Trypanosoma cruzi C4B63_19g271 (Uncharacterized protein) [A0A2V2VII6]

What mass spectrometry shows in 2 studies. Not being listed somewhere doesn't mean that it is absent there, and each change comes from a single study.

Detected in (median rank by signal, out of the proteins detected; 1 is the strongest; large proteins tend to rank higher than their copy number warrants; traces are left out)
  trypomastigotes	rank 960 of 2300 (1 study)
  cultured cells	rank 1500 of 3200 (1 study)
  cultured cells (Trypanosoma cruzi with Rattus norvegicus)	rank 1600 of 3100 (1 study)

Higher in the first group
  Trypanosoma cruzi Sylvio X10 metacyclic trypomastigotes purified from culture vs Trypanosoma cruzi Sylvio X10 epimastigotes from axenic culture; metacyclic trypomastigotes vs epimastigotes: 1.6× (n=4)